tpx (Thiol peroxidase) in Cupriavidus necator

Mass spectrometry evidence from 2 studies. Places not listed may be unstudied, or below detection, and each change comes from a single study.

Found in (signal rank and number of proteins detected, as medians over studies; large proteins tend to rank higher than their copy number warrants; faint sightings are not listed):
- cultured cells  no. 160 of 3100 (2 studies, 13 to 310)

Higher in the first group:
- 5% CO2 vs 0.05% CO2 [Cupriavidus necator H16 strain 2071 autotrophic cultures]: 2.1x (n=3)

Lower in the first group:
- dilution rate 0.25 per h vs 0.05 per h, both fructose-limited [Cupriavidus necator H16 cells from substrate-limited chemostats]: 5x (n=4)